## Human pancreatic stellate cell secretome: PDGF-BB stimulation versus vehicle

Human pancreatic stellate cells were stimulated with recombinant PDGF-BB or given DMSO vehicle, and proteins in the conditioned medium were compared. PDGF-BB binds PDGF receptors on stellate cells and drives their activation, proliferation and matrix production.

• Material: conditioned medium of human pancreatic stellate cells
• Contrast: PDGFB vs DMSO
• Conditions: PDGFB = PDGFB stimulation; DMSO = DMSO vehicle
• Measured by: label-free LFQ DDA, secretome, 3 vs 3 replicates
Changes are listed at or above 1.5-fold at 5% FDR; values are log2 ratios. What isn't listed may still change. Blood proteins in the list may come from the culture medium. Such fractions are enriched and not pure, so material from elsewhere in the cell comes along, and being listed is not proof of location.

Of 2023 proteins tested, 19 were higher and 8 lower in “PDGFB” than in “DMSO”.

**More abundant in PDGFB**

| gene | protein name | log2 ratio | consistent replicates |
| --- | --- | --- | --- |
| FAU | Ubiquitin-like FUBI-ribosomal protein eS30 fusion protein | +1.7 | 3/3 |
| STC1 | Stanniocalcin-1 | +1.7 | 3/3 |
| CLEC11A | C-type lectin domain family 11 member A | +1.1 | 3/3 |
| VEGFC | Vascular endothelial growth factor C | +1.0 | 3/3 |
| CLU | Clusterin | +1.0 | 3/3 |
| PRNP | Major prion protein | +1.0 | 3/3 |
| SRPX2 | Sushi repeat-containing protein SRPX2 | +0.9 | 3/3 |
| DBI | Acyl-CoA-binding protein | +0.9 | 3/3 |
| RPLP2 | Large ribosomal subunit protein P2 | +0.9 | 3/3 |
| SPON2 | Spondin-2 | +0.9 | 3/3 |
| FN1 | Fibronectin | +0.8 | 3/3 |
| RPS26/RPS26P11 | Small ribosomal subunit protein eS26 | +0.8 | 3/3 |
| HNRNPH1 | Heterogeneous nuclear ribonucleoprotein H | +0.8 | 3/3 |
| INHBA | Inhibin beta A chain | +0.8 | 3/3 |
| EIF1AX | Eukaryotic translation initiation factor 1A, X-chromosomal | +0.7 | 3/3 |
| SERPINE1 | Plasminogen activator inhibitor 1 | +0.7 | 3/3 |
| RPS20 | Small ribosomal subunit protein uS10 | +0.7 | 3/3 |
| CD248 | Endosialin | +0.7 | 3/3 |
| BGN | Biglycan | +0.6 | 3/3 |

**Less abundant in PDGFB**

| gene name | protein name | log2 ratio | consistent replicates |
| --- | --- | --- | --- |
| PIK3IP1 | Phosphoinositide-3-kinase-interacting protein 1 | -2.2 | 3/3 |
| THBS1 | Thrombospondin-1 | -1.5 | 3/3 |
| STC2 | Stanniocalcin-2 | -1.3 | 3/3 |
| CASP3 | Caspase-3 | -1.3 | 3/3 |
| CCN2 | CCN family member 2 | -1.0 | 3/3 |
| PAPPA | Pappalysin-1 | -0.7 | 3/3 |
| MFGE8 | Lactadherin | -0.7 | 3/3 |
| EEF1G | Elongation factor 1-gamma | -0.6 | 3/3 |

Several secreted factors rise with PDGF-BB, including stanniocalcin-1, VEGF-C, activin A (INHBA), PAI-1 (SERPINE1), fibronectin and biglycan. PIK3IP1, a negative regulator of PI3K, falls most, along with thrombospondin-1 and CCN2. A few ribosomal proteins and FAU also rise, but in conditioned medium these more likely reflect release from cells than active secretion.